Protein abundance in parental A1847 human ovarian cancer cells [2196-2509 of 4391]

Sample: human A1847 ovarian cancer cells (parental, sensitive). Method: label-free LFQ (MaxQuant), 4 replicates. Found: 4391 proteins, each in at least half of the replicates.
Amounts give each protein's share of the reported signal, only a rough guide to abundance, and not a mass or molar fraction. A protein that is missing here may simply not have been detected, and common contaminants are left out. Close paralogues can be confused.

Rank,Gene,Protein name,Amount (ppm),Found in
2196,CAPZA2,F-actin-capping protein subunit alpha-2,34,4/4
2197,BCAP31,B-cell receptor-associated protein 31,34,4/4
2198,RHOT2,Mitochondrial Rho GTPase 2,34,4/4
2199,CERS2,Ceramide synthase 2,34,4/4
2200,FNBP1,Formin-binding protein 1,34,4/4
2201,WDR36,WD repeat-containing protein 36,34,4/4
2202,PALS2,Protein PALS2,34,4/4
2203,DARS2,"Aspartate--tRNA ligase, mitochondrial",34,4/4
2204,FAM114A1,Protein NOXP20,34,4/4
2205,ADD2,Beta-adducin,33,4/4
2206,NMD3,60S ribosomal export protein NMD3,33,4/4
2207,CCDC88A,Girdin,33,4/4
2208,GINS4,DNA replication complex GINS protein SLD5,33,4/4
2209,MCTS1,Malignant T-cell-amplified sequence 1,33,4/4
2210,GOPC,Golgi-associated PDZ and coiled-coil motif-containing protein,33,4/4
2211,ARMC6,Armadillo repeat-containing protein 6,33,4/4
2212,THOC3,THO complex subunit 3,33,4/4
2213,MRPL3,Large ribosomal subunit protein uL3m,33,4/4
2214,GINS3,DNA replication complex GINS protein PSF3,33,4/4
2215,RCOR1/RCOR3,REST corepressor 1,33,4/4
2216,RNF40,E3 ubiquitin-protein ligase BRE1B,33,4/4
2217,SEC24A,Protein transport protein Sec24A,33,4/4
2218,PM20D2,Xaa-Arg dipeptidase,33,4/4
2219,HIKESHI,Protein Hikeshi,33,4/4
2220,POLR2C,DNA-directed RNA polymerase II subunit RPB3,33,4/4
2221,RSBN1,Lysine-specific demethylase 9,33,4/4
2222,IGF2BP3,Insulin-like growth factor 2 mRNA-binding protein 3,33,4/4
2223,SHCBP1,SHC SH2 domain-binding protein 1,33,4/4
2224,ABI1,Abl interactor 1,33,4/4
2225,PPFIA1,Liprin-alpha-1,33,4/4
2226,RBM15,RNA-binding protein 15,33,4/4
2227,PUM1,Pumilio homolog 1,33,4/4
2228,TBL1XR1,F-box-like/WD repeat-containing protein TBL1XR1,33,4/4
2229,DDX56,Probable ATP-dependent RNA helicase DDX56,33,4/4
2230,NOL6,Nucleolar protein 6,33,4/4
2231,PTPN2,Tyrosine-protein phosphatase non-receptor type 2,33,4/4
2232,RFC1,Replication factor C subunit 1,33,4/4
2233,ARL2,ADP-ribosylation factor-like protein 2,32,4/4
2234,SPCS3,Signal peptidase complex subunit 3,32,4/4
2235,ARMC1,Armadillo repeat-containing protein 1,32,4/4
2236,UTP15,U3 small nucleolar RNA-associated protein 15 homolog,32,4/4
2237,CTSA,Lysosomal protective protein,32,4/4
2238,AATF,Protein AATF,32,4/4
2239,PURA,Transcriptional activator protein Pur-alpha,32,4/4
2240,SF3B6,Splicing factor 3B subunit 6,32,4/4
2241,TOMM7,Mitochondrial import receptor subunit TOM7 homolog,32,4/4
2242,ZNF593,Zinc finger protein 593,32,4/4
2243,NOPCHAP1,NOP protein chaperone 1,32,4/4
2244,SDF4,45 kDa calcium-binding protein,32,4/4
2245,SARS2,"Serine--tRNA ligase, mitochondrial",32,4/4
2246,HMGN5,High mobility group nucleosome-binding domain-containing protein 5,32,4/4
2247,ZNHIT2,Zinc finger HIT domain-containing protein 2,32,4/4
2248,UQCC2,Ubiquinol-cytochrome c reductase complex assembly factor 2,32,4/4
2249,SELENOF,Selenoprotein F,32,4/4
2250,CCND1,G1/S-specific cyclin-D1,32,4/4
2251,ANKHD1,Ankyrin repeat and KH domain-containing protein 1,32,4/4
2252,USP24,Ubiquitin carboxyl-terminal hydrolase 24,32,4/4
2253,PRP4K,Serine/threonine-protein kinase PRP4 homolog,32,4/4
2254,MKLN1,Muskelin,32,4/4
2255,CDK7,Cyclin-dependent kinase 7,32,4/4
2256,MBOAT7,Membrane-bound acylglycerophosphatidylinositol O-acyltransferase MBOAT7,32,4/4
2257,ARID1A,AT-rich interactive domain-containing protein 1A,32,4/4
2258,DAB2,Disabled homolog 2,32,4/4
2259,TAF15,TATA-binding protein-associated factor 2N,32,4/4
2260,RPF2,Ribosome production factor 2 homolog,32,4/4
2261,VAMP7,Vesicle-associated membrane protein 7,32,4/4
2262,SYMPK,Symplekin,32,4/4
2263,HLTF,Helicase-like transcription factor,32,4/4
2264,ARPP19,cAMP-regulated phosphoprotein 19,32,4/4
2265,GOSR1,Golgi SNAP receptor complex member 1,31,4/4
2266,OSGEP,tRNA N6-adenosine threonylcarbamoyltransferase,31,4/4
2267,GMPPA,Mannose-1-phosphate guanylyltransferase regulatory subunit alpha,31,4/4
2268,NOTCH2,Neurogenic locus notch homolog protein 2,31,4/4
2269,CTNNBL1,Beta-catenin-like protein 1,31,4/4
2270,GMPPB,Mannose-1-phosphate guanylyltransferase catalytic subunit beta,31,4/4
2271,CERT1,Ceramide transfer protein,31,4/4
2272,LYPLA2,Acyl-protein thioesterase 2,31,4/4
2273,LRPAP1,Alpha-2-macroglobulin receptor-associated protein,31,4/4
2274,AKR7A2,Aflatoxin B1 aldehyde reductase member 2,31,4/4
2275,HDAC1,Histone deacetylase 1,31,4/4
2276,SNCA,Alpha-synuclein,31,4/4
2277,POLD2,DNA polymerase delta subunit 2,31,4/4
2278,DCUN1D1,DCN1-like protein 1,31,4/4
2279,WASF2,Actin-binding protein WASF2,31,4/4
2280,PDPR,"Pyruvate dehydrogenase phosphatase regulatory subunit, mitochondrial",31,4/4
2281,PRKCI,Protein kinase C iota type,31,4/4
2282,MPI,Mannose-6-phosphate isomerase,31,4/4
2283,DHX57,Putative ATP-dependent RNA helicase DHX57,31,3/4
2284,SURF2,Surfeit locus protein 2,31,4/4
2285,SIN3A,Paired amphipathic helix protein Sin3a,31,4/4
2286,ITGA6,Integrin alpha-6,31,4/4
2287,PLK1,Serine/threonine-protein kinase PLK1,31,4/4
2288,SH3GLB2,Endophilin-B2,31,4/4
2289,RAB5B,Ras-related protein Rab-5B,31,4/4
2290,PYM1,Partner of Y14 and mago,31,4/4
2291,PCM1,Pericentriolar material 1 protein,31,4/4
2292,ARHGEF1,Rho guanine nucleotide exchange factor 1,31,4/4
2293,SELENOH,Selenoprotein H,31,4/4
2294,AQR,RNA helicase aquarius,31,4/4
2295,XPO7,Exportin-7,31,4/4
2296,HTATIP2,Protein HTATIP2,31,4/4
2297,THOC6,THO complex subunit 6,31,4/4
2298,ADAM10,Disintegrin and metalloproteinase domain-containing protein 10,31,4/4
2299,MRPL37,Large ribosomal subunit protein mL37,31,4/4
2300,CDC23,Cell division cycle protein 23 homolog,31,4/4
2301,ATG7,Ubiquitin-like modifier-activating enzyme ATG7,31,4/4
2302,LSM4,U6 snRNA-associated Sm-like protein LSm4,30,4/4
2303,CLIC2,Chloride intracellular channel protein 2,30,4/4
2304,TOX4,TOX high mobility group box family member 4,30,4/4
2305,KDM3B,Lysine-specific demethylase 3B,30,4/4
2306,LTN1,E3 ubiquitin-protein ligase listerin,30,4/4
2307,L2HGDH,"L-2-hydroxyglutarate dehydrogenase, mitochondrial",30,4/4
2308,TOMM6,Mitochondrial import receptor subunit TOM6 homolog,30,4/4
2309,RTF1,RNA polymerase-associated protein RTF1 homolog,30,4/4
2310,SUN1,SUN domain-containing protein 1,30,4/4
2311,SEC23IP,SEC23-interacting protein,30,4/4
2312,BYSL,Bystin,30,4/4
2313,WASHC4,WASH complex subunit 4,30,4/4
2314,EFR3A,Protein EFR3 homolog A,30,4/4
2315,CHP1,Calcineurin B homologous protein 1,30,4/4
2316,CC2D1A,Coiled-coil and C2 domain-containing protein 1A,30,4/4
2317,TUBGCP3,Gamma-tubulin complex component 3,30,4/4
2318,NELFCD,Negative elongation factor C/D,30,4/4
2319,NUP188,Nucleoporin NUP188,30,4/4
2320,PRKACA/PRKACB,cAMP-dependent protein kinase catalytic subunit alpha,30,4/4
2321,PYCR3,Pyrroline-5-carboxylate reductase 3,30,4/4
2322,PIP4K2C,Phosphatidylinositol 5-phosphate 4-kinase type-2 gamma,30,4/4
2323,GRWD1,Glutamate-rich WD repeat-containing protein 1,30,4/4
2324,MRPS2,Small ribosomal subunit protein uS2m,30,4/4
2325,MRPS34,Small ribosomal subunit protein mS34,30,4/4
2326,SUMF2,Inactive C-alpha-formylglycine-generating enzyme 2,30,4/4
2327,EXOSC9,Exosome complex component RRP45,30,4/4
2328,STRN4,Striatin-4,30,4/4
2329,ATP1B1,Sodium/potassium-transporting ATPase subunit beta-1,30,4/4
2330,KPNA1,Importin subunit alpha-5,29,4/4
2331,DPF2,Zinc finger protein ubi-d4,29,4/4
2332,EPHX1,Epoxide hydrolase 1,29,4/4
2333,COA6,Cytochrome c oxidase assembly factor 6 homolog,29,4/4
2334,NEDD4,E3 ubiquitin-protein ligase NEDD4,29,4/4
2335,NRBP1,Nuclear receptor-binding protein,29,4/4
2336,CWF19L1,CWF19-like protein 1,29,4/4
2337,PAK1IP1,p21-activated protein kinase-interacting protein 1,29,4/4
2338,SHTN1,Shootin-1,29,4/4
2339,ACAA1,"3-ketoacyl-CoA thiolase, peroxisomal",29,4/4
2340,NDUFV1,"NADH dehydrogenase [ubiquinone] flavoprotein 1, mitochondrial",29,4/4
2341,EFNB1,Ephrin-B1,29,4/4
2342,DCK,Deoxycytidine kinase,29,4/4
2343,METTL1,tRNA (guanine-N(7)-)-methyltransferase,29,4/4
2344,CASP2,Caspase-2,29,4/4
2345,AMPD2,AMP deaminase 2,29,4/4
2346,GOLPH3,Golgi phosphoprotein 3,29,4/4
2347,MRPS7,Small ribosomal subunit protein uS7m,29,4/4
2348,ARFGAP3,ADP-ribosylation factor GTPase-activating protein 3,29,4/4
2349,AMOTL2,Angiomotin-like protein 2,29,4/4
2350,LANCL2,LanC-like protein 2,29,4/4
2351,RASAL2,Ras GTPase-activating protein nGAP,29,4/4
2352,SQOR,"Sulfide:quinone oxidoreductase, mitochondrial",29,4/4
2353,CPT2,"Carnitine O-palmitoyltransferase 2, mitochondrial",29,4/4
2354,ABCC8,ATP-binding cassette sub-family C member 8,28,4/4
2355,TM9SF2,Transmembrane 9 superfamily member 2,28,4/4
2356,PLIN2,Perilipin-2,28,4/4
2357,COMMD4,COMM domain-containing protein 4,28,4/4
2358,TIMM10,Mitochondrial import inner membrane translocase subunit Tim10,28,4/4
2359,EXOC8,Exocyst complex component 8,28,4/4
2360,MMTAG2,Multiple myeloma tumor-associated protein 2,28,4/4
2361,LRRC8E,Volume-regulated anion channel subunit LRRC8E,28,4/4
2362,EXOC2,Exocyst complex component 2,28,4/4
2363,CIAO1,Probable cytosolic iron-sulfur protein assembly protein CIAO1,28,4/4
2364,GALNT2,Polypeptide N-acetylgalactosaminyltransferase 2,28,4/4
2365,WDR43,WD repeat-containing protein 43,28,4/4
2366,SEPTIN6,Septin-6,28,4/4
2367,THADA,tRNA (32-2'-O)-methyltransferase regulator THADA,28,2/4
2368,SGPL1,Sphingosine-1-phosphate lyase 1,28,4/4
2369,PSMB8,Proteasome subunit beta type-8,28,4/4
2370,SLC38A2,Sodium-coupled neutral amino acid symporter 2,28,4/4
2371,CDC16,Cell division cycle protein 16 homolog,28,4/4
2372,PATL1,Protein PAT1 homolog 1,28,4/4
2373,NDUFS4,"NADH dehydrogenase [ubiquinone] iron-sulfur protein 4, mitochondrial",28,4/4
2374,GUK1,Guanylate kinase,28,4/4
2375,NELFB,Negative elongation factor B,28,4/4
2376,XAB2,Pre-mRNA-splicing factor SYF1,28,4/4
2377,MAVS,Mitochondrial antiviral-signaling protein,28,4/4
2378,DDX19B,ATP-dependent RNA helicase DDX19B,28,4/4
2379,IDI1,Isopentenyl-diphosphate Delta-isomerase 1,28,4/4
2380,ATP6V1D,V-type proton ATPase subunit D,28,4/4
2381,WDR46,WD repeat-containing protein 46,28,4/4
2382,ABCC1,Multidrug resistance-associated protein 1,28,4/4
2383,WWC1,Protein KIBRA,28,4/4
2384,CLIC3,Chloride intracellular channel protein 3,28,4/4
2385,SNX4,Sorting nexin-4,28,4/4
2386,STX4,Syntaxin-4,28,4/4
2387,LPP,Lipoma-preferred partner,28,4/4
2388,TTN,Titin,28,4/4
2389,USP47,Ubiquitin carboxyl-terminal hydrolase 47,28,4/4
2390,METAP2,Methionine aminopeptidase 2,28,4/4
2391,SNTB2,Beta-2-syntrophin,27,3/4
2392,VAV2,Guanine nucleotide exchange factor VAV2,27,4/4
2393,NTPCR,Cancer-related nucleoside-triphosphatase,27,4/4
2394,REPS1,RalBP1-associated Eps domain-containing protein 1,27,4/4
2395,MYPN,Myopalladin,27,4/4
2396,C12orf57,Protein C10,27,4/4
2397,DHODH,"Dihydroorotate dehydrogenase (quinone), mitochondrial",27,4/4
2398,ARHGEF2,Rho guanine nucleotide exchange factor 2,27,4/4
2399,PDHX,"Pyruvate dehydrogenase protein X component, mitochondrial",27,4/4
2400,GTF3C5,General transcription factor 3C polypeptide 5,27,4/4
2401,PRPF40A,Pre-mRNA-processing factor 40 homolog A,27,4/4
2402,GMPR2,GMP reductase 2,27,4/4
2403,LARP7,La-related protein 7,27,4/4
2404,CDC40,Pre-mRNA-processing factor 17,27,4/4
2405,JMJD6,Bifunctional arginine demethylase and lysyl-hydroxylase JMJD6,27,4/4
2406,HNRNPLL,Heterogeneous nuclear ribonucleoprotein L-like,27,4/4
2407,HOOK3,Protein Hook homolog 3,27,4/4
2408,OSBPL9,Oxysterol-binding protein-related protein 9,27,4/4
2409,TMX3,Protein disulfide-isomerase TMX3,27,4/4
2410,NUMB,Protein numb homolog,27,4/4
2411,SAP30BP,SAP30-binding protein,27,4/4
2412,CSTF2T,Cleavage stimulation factor subunit 2 tau variant,27,3/4
2413,GLYR1,Cytokine-like nuclear factor N-PAC,27,4/4
2414,ILVBL,2-hydroxyacyl-CoA lyase 2,27,4/4
2415,MRPS28,Small ribosomal subunit protein bS1m,27,4/4
2416,WDR48,WD repeat-containing protein 48,27,4/4
2417,CD2BP2,CD2 antigen cytoplasmic tail-binding protein 2,27,4/4
2418,UBE2G1,Ubiquitin-conjugating enzyme E2 G1,27,4/4
2419,GAK,Cyclin-G-associated kinase,27,4/4
2420,GLTP,Glycolipid transfer protein,27,4/4
2421,MLF2,Myeloid leukemia factor 2,27,4/4
2422,MYADM,Myeloid-associated differentiation marker,26,4/4
2423,PLEKHA7,Pleckstrin homology domain-containing family A member 7,26,4/4
2424,NVL,Nuclear valosin-containing protein-like,26,4/4
2425,TCAF1,TRPM8 channel-associated factor 1,26,4/4
2426,CLEC3B,Tetranectin,26,4/4
2427,FAM53C,Protein FAM53C,26,4/4
2428,LARS2,"Leucine--tRNA ligase, mitochondrial",26,4/4
2429,PRPS2,Ribose-phosphate pyrophosphokinase 2,26,4/4
2430,MRPL40,Large ribosomal subunit protein mL40,26,4/4
2431,MAP2K4,Dual specificity mitogen-activated protein kinase kinase 4,26,4/4
2432,KRI1,Protein KRI1 homolog,26,4/4
2433,GSDME,Gasdermin-E,26,4/4
2434,UTP18,U3 small nucleolar RNA-associated protein 18 homolog,26,4/4
2435,PODXL,Podocalyxin,26,4/4
2436,VAMP3,Vesicle-associated membrane protein 3,26,4/4
2437,MMGT1,ER membrane protein complex subunit 5,26,4/4
2438,KDM1A,Lysine-specific histone demethylase 1A,26,4/4
2439,WARS2,"Tryptophan--tRNA ligase, mitochondrial",26,4/4
2440,CHCHD4,Mitochondrial intermembrane space import and assembly protein 40,26,4/4
2441,NUDCD3,NudC domain-containing protein 3,26,4/4
2442,UPF2,Regulator of nonsense transcripts 2,26,4/4
2443,TTK,Dual specificity protein kinase TTK,26,4/4
2444,MRPS10,Small ribosomal subunit protein uS10m,26,4/4
2445,TUBB4A,Tubulin beta-4A chain,26,4/4
2446,GTPBP1,GTP-binding protein 1,26,4/4
2447,C11orf54,Ester hydrolase C11orf54,26,4/4
2448,MPHOSPH10,U3 small nucleolar ribonucleoprotein protein MPP10,26,4/4
2449,SOD2,"Superoxide dismutase [Mn], mitochondrial",26,4/4
2450,TMEM245,Transmembrane protein 245,26,4/4
2451,CYP51A1,Lanosterol 14-alpha demethylase,26,4/4
2452,RPS6KA3,Ribosomal protein S6 kinase alpha-3,26,4/4
2453,UBE2Q1,Ubiquitin-conjugating enzyme E2 Q1,26,4/4
2454,ANKMY2,Ankyrin repeat and MYND domain-containing protein 2,26,4/4
2455,XRCC4,DNA repair protein XRCC4,26,3/4
2456,BPNT2,"Golgi-resident adenosine 3',5'-bisphosphate 3'-phosphatase",26,4/4
2457,DNTTIP2,Deoxynucleotidyltransferase terminal-interacting protein 2,26,4/4
2458,DCP1A,mRNA-decapping enzyme 1A,26,4/4
2459,VCPIP1,Deubiquitinating protein VCPIP1,26,4/4
2460,CDC42EP4,Cdc42 effector protein 4,26,4/4
2461,RIOK1,Serine/threonine-protein kinase RIO1,26,4/4
2462,MOGS,Mannosyl-oligosaccharide glucosidase,26,4/4
2463,MRPL1,Large ribosomal subunit protein uL1m,25,4/4
2464,GGH,Gamma-glutamyl hydrolase,25,4/4
2465,PLEKHO2,Pleckstrin homology domain-containing family O member 2,25,4/4
2466,SOAT1,Sterol O-acyltransferase 1,25,4/4
2467,GNA11,Guanine nucleotide-binding protein subunit alpha-11,25,4/4
2468,APBB1IP,Amyloid beta A4 precursor protein-binding family B member 1-interacting protein,25,4/4
2469,DNPH1,5-hydroxymethyl-dUMP N-hydrolase,25,4/4
2470,RAB8A,Ras-related protein Rab-8A,25,4/4
2471,MOB4,MOB-like protein phocein,25,4/4
2472,MIA3,Transport and Golgi organization protein 1 homolog,25,4/4
2473,TMED4,Transmembrane emp24 domain-containing protein 4,25,4/4
2474,GNA13,Guanine nucleotide-binding protein subunit alpha-13,25,4/4
2475,POSTN,Periostin,25,4/4
2476,SRPRA,Signal recognition particle receptor subunit alpha,25,4/4
2477,GYS1,"Glycogen [starch] synthase, muscle",25,4/4
2478,TIGAR,"Fructose-2,6-bisphosphatase TIGAR",25,4/4
2479,MRPL22,Large ribosomal subunit protein uL22m,25,4/4
2480,ARFGEF1,Brefeldin A-inhibited guanine nucleotide-exchange protein 1,25,4/4
2481,MRPL14,Large ribosomal subunit protein uL14m,25,4/4
2482,METTL16,RNA N(6)-adenosine-methyltransferase METTL16,25,4/4
2483,RIPOR1,Rho family-interacting cell polarization regulator 1,25,4/4
2484,AP3S1,AP-3 complex subunit sigma-1,25,4/4
2485,ABCB1,ATP-dependent translocase ABCB1,25,4/4
2486,EIF2B2,Translation initiation factor eIF2B subunit beta,25,4/4
2487,PRPSAP1,Phosphoribosyl pyrophosphate synthase-associated protein 1,25,4/4
2488,PAK4,Serine/threonine-protein kinase PAK 4,25,4/4
2489,COX6B1,Cytochrome c oxidase subunit 6B1,25,4/4
2490,ORMDL1/ORMDL2,ORM1-like protein 1,25,4/4
2491,BROX,BRO1 domain-containing protein BROX,25,4/4
2492,PRIM1,DNA primase small subunit,25,4/4
2493,NDC80,Kinetochore protein NDC80 homolog,25,4/4
2494,SNX5,Sorting nexin-5,25,4/4
2495,OSBPL11,Oxysterol-binding protein-related protein 11,25,4/4
2496,KPNA6/KPNA5,Importin subunit alpha-7,25,4/4
2497,GLMN,Glomulin,25,4/4
2498,PPIL1,Peptidyl-prolyl cis-trans isomerase-like 1,25,4/4
2499,AKAP8,A-kinase anchor protein 8,25,4/4
2500,RBM28,RNA-binding protein 28,25,4/4
2501,PPP3R1,Calcineurin subunit B type 1,25,4/4
2502,CRYAB,Alpha-crystallin B chain,25,4/4
2503,PRPS1,Ribose-phosphate pyrophosphokinase 1,24,4/4
2504,PCLAF,PCNA-associated factor,24,3/4
2505,WDR82,WD repeat-containing protein 82,24,4/4
2506,POMP,Proteasome maturation protein,24,4/4
2507,TAB1,TGF-beta-activated kinase 1 and MAP3K7-binding protein 1,24,4/4
2508,CXADR,Coxsackievirus and adenovirus receptor,24,4/4
2509,TRIM26,Tripartite motif-containing protein 26,24,4/4